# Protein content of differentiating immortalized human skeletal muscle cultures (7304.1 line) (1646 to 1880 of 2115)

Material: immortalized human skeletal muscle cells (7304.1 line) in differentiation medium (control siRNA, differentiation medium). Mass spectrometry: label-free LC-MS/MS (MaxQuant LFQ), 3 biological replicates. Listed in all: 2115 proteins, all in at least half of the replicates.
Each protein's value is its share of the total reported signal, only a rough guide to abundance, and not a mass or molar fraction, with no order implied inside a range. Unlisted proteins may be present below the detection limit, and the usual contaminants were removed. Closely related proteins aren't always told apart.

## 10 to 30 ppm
  AAAS Aladin [Q9NRG9]
  AARSD1 Alanyl-tRNA editing protein Aarsd1 [Q9BTE6]
  ABCD3 ATP-binding cassette sub-family D member 3 [P28288]
  ABHD10 Palmitoyl-protein thioesterase ABHD10, mitochondrial [Q9NUJ1]
  ACP2 Lysosomal acid phosphatase [P11117]
  ACSL4 Long-chain-fatty-acid--CoA ligase 4 [O60488]
  ACTR1B Beta-centractin [P42025]
  ADPGK ADP-dependent glucokinase [Q9BRR6]
  AGO2 Protein argonaute-2 [Q9UKV8]
  AIDA Axin interactor, dorsalization-associated protein [Q96BJ3]
  ALDH16A1 Aldehyde dehydrogenase family 16 member A1 [Q8IZ83]
  ALG2 Alpha-1,3/1,6-mannosyltransferase ALG2 [Q9H553]
  ANTXR1 Anthrax toxin receptor 1 [Q9H6X2]
  AP1S1 AP-1 complex subunit sigma-1A [P61966]
  ARHGEF7 Rho guanine nucleotide exchange factor 7 [Q14155]
  ARL2 ADP-ribosylation factor-like protein 2 [P36404]
  ARL8A ADP-ribosylation factor-like protein 8A [Q96BM9]
  ASMTL Probable bifunctional dTTP/UTP pyrophosphatase/methyltransferase protein [O95671]
  ATP6V0D1 V-type proton ATPase subunit d 1 [P61421]
  ATP6V1G1 V-type proton ATPase subunit G 1 [O75348]
  BCCIP BRCA2 and CDKN1A-interacting protein [Q9P287]
  BCL2L13 Bcl-2-like protein 13 [Q9BXK5]
  BCLAF1 Bcl-2-associated transcription factor 1 [Q9NYF8]
  BPHL Serine hydrolase BPHL [Q86WA6]
  CAB39 Calcium-binding protein 39 [Q9Y376]
  CD109 CD109 antigen [Q6YHK3]
  CDK5RAP3 CDK5 regulatory subunit-associated protein 3 [Q96JB5]
  CDK6 Cyclin-dependent kinase 6 [Q00534]
  CFAP20 Cilia- and flagella-associated protein 20 [Q9Y6A4]
  CIAPIN1 Anamorsin [Q6FI81]
  COMMD2 COMM domain-containing protein 2 [Q86X83]
  COMMD3 COMM domain-containing protein 3 [Q9UBI1]
  COPG2 Coatomer subunit gamma-2 [Q9UBF2]
  CPT2 Carnitine O-palmitoyltransferase 2, mitochondrial [P23786]
  CSNK2A2 Casein kinase II subunit alpha' [P19784]
  CSNK2B Casein kinase II subunit beta [P67870]
  CWC15 Spliceosome-associated protein CWC15 homolog [Q9P013]
  DAP3 Small ribosomal subunit protein mS29 [P51398]
  DBI Acyl-CoA-binding protein [P07108]
  DCTN4 Dynactin subunit 4 [Q9UJW0]
  DDAH1 N(G),N(G)-dimethylarginine dimethylaminohydrolase 1 [O94760]
  DDX23 Probable ATP-dependent RNA helicase DDX23 [Q9BUQ8]
  DHRS7 Dehydrogenase/reductase SDR family member 7 [Q9Y394]
  DIAPH1 Protein diaphanous homolog 1 [O60610]
  DIP2B Disco-interacting protein 2 homolog B [Q9P265]
  DNAJC13 DnaJ homolog subfamily C member 13 [O75165]
  DNAJC5 DnaJ homolog subfamily C member 5 [Q9H3Z4]
  DTD1 D-aminoacyl-tRNA deacylase 1 [Q8TEA8]
  DYNLT1 Dynein light chain Tctex-type 1 [P63172]
  EEF2K Eukaryotic elongation factor 2 kinase [O00418]
  EIF2B4 Translation initiation factor eIF2B subunit delta [Q9UI10]
  EMC1 ER membrane protein complex subunit 1 [Q8N766]
  EML4 Echinoderm microtubule-associated protein-like 4 [Q9HC35]
  EOGT EGF domain-specific O-linked N-acetylglucosamine transferase [Q5NDL2]
  EPN1 Epsin-1 [Q9Y6I3]
  ERC1 ELKS/Rab6-interacting/CAST family member 1 [Q8IUD2]
  ERLIN1 Erlin-1 [O75477]
  EXOC2 Exocyst complex component 2 [Q96KP1]
  EXOC8 Exocyst complex component 8 [Q8IYI6]
  FKBP15 FK506-binding protein 15 [Q5T1M5]
  FLOT1 Flotillin-1 [O75955]
  FN3KRP Ketosamine-3-kinase [Q9HA64]
  FOXO3 Forkhead box protein O3 [O43524]
  FTO Alpha-ketoglutarate-dependent dioxygenase FTO [Q9C0B1]
  GIGYF2 GRB10-interacting GYF protein 2 [Q6Y7W6]
  GNPNAT1 Glucosamine 6-phosphate N-acetyltransferase [Q96EK6]
  GOLGA3 Golgin subfamily A member 3 [Q08378]
  GOPC Golgi-associated PDZ and coiled-coil motif-containing protein [Q9HD26]
  GORASP2 Golgi reassembly-stacking protein 2 [Q9H8Y8]
  GPD2 Glycerol-3-phosphate dehydrogenase, mitochondrial [P43304]
  GPX4 Phospholipid hydroperoxide glutathione peroxidase GPX4 [P36969]
  GRSF1 G-rich sequence factor 1 [Q12849]
  GSK3A Glycogen synthase kinase-3 alpha [P49840]
  GSTM2 Glutathione S-transferase Mu 2 [P28161]
  H6PD GDH/6PGL endoplasmic bifunctional protein [O95479]
  HEXA Beta-hexosaminidase subunit alpha [P06865]
  HIP1 Huntingtin-interacting protein 1 [O00291]
  HK2 Hexokinase-2 [P52789]
  HOOK3 Protein Hook homolog 3 [Q86VS8]
  IDH3B Isocitrate dehydrogenase [NAD] subunit beta, mitochondrial [O43837]
  IFIT5 Interferon-induced protein with tetratricopeptide repeats 5 [Q13325]
  IGF2BP1 Insulin-like growth factor 2 mRNA-binding protein 1 [Q9NZI8]
  ILVBL 2-hydroxyacyl-CoA lyase 2 [A1L0T0]
  ISOC1 Isochorismatase domain-containing protein 1 [Q96CN7]
  IVD Isovaleryl-CoA dehydrogenase, mitochondrial [P26440]
  KPNA6/KPNA5 Importin subunit alpha-7 [O60684]
  L3HYPDH Trans-3-hydroxy-L-proline dehydratase [Q96EM0]
  LAMA2 Laminin subunit alpha-2 [P24043]
  LGALS3BP Galectin-3-binding protein [Q08380]
  LRRC40 Leucine-rich repeat-containing protein 40 [Q9H9A6]
  LRRC57 Leucine-rich repeat-containing protein 57 [Q8N9N7]
  LSM1 U6 snRNA-associated Sm-like protein LSm1 [O15116]
  LSS Lanosterol synthase [P48449]
  LUC7L3 Luc7-like protein 3 [O95232]
  MAGT1 Dolichyl-diphosphooligosaccharide--protein glycosyltransferase subunit MAGT1 [Q9H0U3]
  MAP7D1 MAP7 domain-containing protein 1 [Q3KQU3]
  MAPK14 Mitogen-activated protein kinase 14 [Q16539]
  MAPKAPK2 MAP kinase-activated protein kinase 2 [P49137]
  MAVS Mitochondrial antiviral-signaling protein [Q7Z434]
  MCCC2 Methylcrotonoyl-CoA carboxylase beta chain, mitochondrial [Q9HCC0]
  MEMO1 Protein MEMO1 [Q9Y316]
  MFGE8 Lactadherin [Q08431]
  MMGT1 ER membrane protein complex subunit 5 [Q8N4V1]
  MMS19 MMS19 nucleotide excision repair protein homolog [Q96T76]
  MPDU1 Mannose-P-dolichol utilization defect 1 protein [O75352]
  MPRIP Myosin phosphatase Rho-interacting protein [Q6WCQ1]
  MPST 3-mercaptopyruvate sulfurtransferase [P25325]
  MRPL14 Large ribosomal subunit protein uL14m [Q6P1L8]
  MRPL17 Large ribosomal subunit protein bL17m [Q9NRX2]
  MRPS23 Small ribosomal subunit protein mS23 [Q9Y3D9]
  MRPS34 Small ribosomal subunit protein mS34 [P82930]
  MRPS35 Small ribosomal subunit protein mS35 [P82673]
  MSH2 DNA mismatch repair protein Msh2 [P43246]
  MTCH2 Mitochondrial carrier homolog 2 [Q9Y6C9]
  MTX1 Metaxin-1 [Q13505]
  MYBBP1A Myb-binding protein 1A [Q9BQG0]
  MYPN Myopalladin [Q86TC9]
  NAGA Alpha-N-acetylgalactosaminidase [P17050]
  NAPG Gamma-soluble NSF attachment protein [Q99747]
  NAXE NAD(P)H-hydrate epimerase [Q8NCW5]
  NDUFA8 NADH dehydrogenase [ubiquinone] 1 alpha subcomplex subunit 8 [P51970]
  NDUFV2 NADH dehydrogenase [ubiquinone] flavoprotein 2, mitochondrial [P19404]
  NHERF1 Na(+)/H(+) exchange regulatory cofactor NHE-RF1 [O14745]
  NIF3L1 NIF3-like protein 1 [Q9GZT8]
  NOL3 Nucleolar protein 3 [O60936]
  NPEPL1 Probable aminopeptidase NPEPL1 [Q8NDH3]
  NRAS GTPase NRas [P01111]
  NSDHL Sterol-4-alpha-carboxylate 3-dehydrogenase, decarboxylating [Q15738]
  NT5C2 Cytosolic purine 5'-nucleotidase [P49902]
  NT5E 5'-nucleotidase [P21589]
  NUDT16L1 Tudor-interacting repair regulator protein [Q9BRJ7]
  NUDT9 ADP-ribose pyrophosphatase, mitochondrial [Q9BW91]
  NUP107 Nuclear pore complex protein Nup107 [P57740]
  NUP133 Nuclear pore complex protein Nup133 [Q8WUM0]
  NUP160 Nuclear pore complex protein Nup160 [Q12769]
  NUP188 Nucleoporin NUP188 [Q5SRE5]
  NUP50 Nuclear pore complex protein Nup50 [Q9UKX7]
  OSTF1 Osteoclast-stimulating factor 1 [Q92882]
  P3H4 Endoplasmic reticulum protein SC65 [Q92791]
  PAPOLA/PAPOLB Poly(A) polymerase alpha [P51003]
  PBDC1 Protein PBDC1 [Q9BVG4]
  PDE12 2',5'-phosphodiesterase 12 [Q6L8Q7]
  PDP1 [Pyruvate dehydrogenase [acetyl-transferring]]-phosphatase 1, mitochondrial [Q9P0J1]
  PEF1 Peflin [Q9UBV8]
  PFDN4 Prefoldin subunit 4 [Q9NQP4]
  PFDN6 Prefoldin subunit 6 [O15212]
  PMPCB Mitochondrial-processing peptidase subunit beta [O75439]
  PMVK Phosphomevalonate kinase [Q15126]
  POLDIP2 Polymerase delta-interacting protein 2 [Q9Y2S7]
  POLR2A DNA-directed RNA polymerase II subunit RPB1 [P24928]
  POLR2G DNA-directed RNA polymerase II subunit RPB7 [P62487]
  POLR2L DNA-directed RNA polymerases I, II, and III subunit RPABC5 [P62875]
  PPIL4 Peptidyl-prolyl cis-trans isomerase-like 4 [Q8WUA2]
  PPM1B Protein phosphatase 1B [O75688]
  PPP1R18 Phostensin [Q6NYC8]
  PPP4R3A Serine/threonine-protein phosphatase 4 regulatory subunit 3A [Q6IN85]
  PRKAB2 5'-AMP-activated protein kinase subunit beta-2 [O43741]
  PRKACB cAMP-dependent protein kinase catalytic subunit beta [P22694]
  PRKD1 Serine/threonine-protein kinase D1 [Q15139]
  PRPF4 U4/U6 small nuclear ribonucleoprotein Prp4 [O43172]
  PRPSAP1 Phosphoribosyl pyrophosphate synthase-associated protein 1 [Q14558]
  PRRC2C Protein PRRC2C [Q9Y520]
  PSMD5 26S proteasome non-ATPase regulatory subunit 5 [Q16401]
  PSMG3 Proteasome assembly chaperone 3 [Q9BT73]
  PTCD3 Small ribosomal subunit protein mS39 [Q96EY7]
  PTPN23 Tyrosine-protein phosphatase non-receptor type 23 [Q9H3S7]
  PTRHD1 Putative peptidyl-tRNA hydrolase PTRHD1 [Q6GMV3]
  QRICH1 Transcriptional regulator QRICH1 [Q2TAL8]
  RAB13 Ras-related protein Rab-13 [P51153]
  RAB23 Ras-related protein Rab-23 [Q9ULC3]
  RAB5A Ras-related protein Rab-5A [P20339]
  RABGAP1 Rab GTPase-activating protein 1 [Q9Y3P9]
  RBM8A RNA-binding protein 8A [Q9Y5S9]
  RBMX/RBMXL1 RNA-binding motif protein, X chromosome [P38159]
  RELA Transcription factor p65 [Q04206]
  RER1 Protein RER1 [O15258]
  RHEB GTP-binding protein Rheb [Q15382]
  RHOG Rho-related GTP-binding protein RhoG [P84095]
  RMDN1 Regulator of microtubule dynamics protein 1 [Q96DB5]
  ROCK1 Rho-associated protein kinase 1 [Q13464]
  RPA3 Replication protein A 14 kDa subunit [P35244]
  SAR1B Small COPII coat GTPase SAR1B [Q9Y6B6]
  SARS2 Serine--tRNA ligase, mitochondrial [Q9NP81]
  SEC24B Protein transport protein Sec24B [O95487]
  SERPINE1 Plasminogen activator inhibitor 1 [P05121]
  SF3A2 Splicing factor 3A subunit 2 [Q15428]
  SKP1 S-phase kinase-associated protein 1 [P63208]
  SLC16A1 Monocarboxylate transporter 1 [P53985]
  SLC1A5 Neutral amino acid transporter B(0) [Q15758]
  SLC25A1 Tricarboxylate transport protein, mitochondrial [P53007]
  SLC2A1 Solute carrier family 2, facilitated glucose transporter member 1 [P11166]
  SMAP1 Stromal membrane-associated protein 1 [Q8IYB5]
  SMC1A Structural maintenance of chromosomes protein 1A [Q14683]
  SMC2 Structural maintenance of chromosomes protein 2 [O95347]
  SMYD1 Histone-lysine N-methyltransferase SMYD1 [Q8NB12]
  SNRNP70 U1 small nuclear ribonucleoprotein 70 kDa [P08621]
  SORBS3 Vinexin [O60504]
  SPART Spartin [Q8N0X7]
  STARD13 StAR-related lipid transfer protein 13 [Q9Y3M8]
  STAT2 Signal transducer and activator of transcription 2 [P52630]
  STRN Striatin [O43815]
  STX12 Syntaxin-12 [Q86Y82]
  STXBP3 Syntaxin-binding protein 3 [O00186]
  STXBP6 Syntaxin-binding protein 6 [Q8NFX7]
  SUPT16H FACT complex subunit SPT16 [Q9Y5B9]
  SYAP1 Synapse-associated protein 1 [Q96A49]
  TACC1 Transforming acidic coiled-coil-containing protein 1 [O75410]
  TBCC Tubulin-specific chaperone C [Q15814]
  TCOF1 Treacle protein [Q13428]
  TGFB1I1 Transforming growth factor beta-1-induced transcript 1 protein [O43294]
  TLN2 Talin-2 [Q9Y4G6]
  TMA7 Translation machinery-associated protein 7 [Q9Y2S6]
  TMX2 Thioredoxin-related transmembrane protein 2 [Q9Y320]
  TNPO3 Transportin-3 [Q9Y5L0]
  TOMM22 Mitochondrial import receptor subunit TOM22 homolog [Q9NS69]
  TP53RK EKC/KEOPS complex subunit TP53RK [Q96S44]
  TRIP12 E3 ubiquitin-protein ligase TRIP12 [Q14669]
  TRMT10C tRNA methyltransferase 10 homolog C [Q7L0Y3]
  TSR1 Pre-rRNA-processing protein TSR1 homolog [Q2NL82]
  TUBA1A/TUBA3D/TUBA3C Tubulin alpha-1A chain [Q71U36]
  TUBGCP2 Gamma-tubulin complex component 2 [Q9BSJ2]
  U2AF2 Splicing factor U2AF 65 kDa subunit [P26368]
  UBA5 Ubiquitin-like modifier-activating enzyme 5 [Q9GZZ9]
  UBE3A Ubiquitin-protein ligase E3A [Q05086]
  UBXN4 UBX domain-containing protein 4 [Q92575]
  UBXN7 UBX domain-containing protein 7 [O94888]
  UQCRQ Cytochrome b-c1 complex subunit 8 [O14949]
  USP15 Ubiquitin carboxyl-terminal hydrolase 15 [Q9Y4E8]
  USP39 Ubiquitin carboxyl-terminal hydrolase 39 [Q53GS9]
  VAC14 Protein VAC14 homolog [Q08AM6]
  WBP11 WW domain-binding protein 11 [Q9Y2W2]
  XPO5 Exportin-5 [Q9HAV4]
  YAP1 Transcriptional coactivator YAP1 [P46937]
  YARS2 Tyrosine--tRNA ligase, mitochondrial [Q9Y2Z4]
  ZC3H4 Zinc finger CCCH domain-containing protein 4 [Q9UPT8]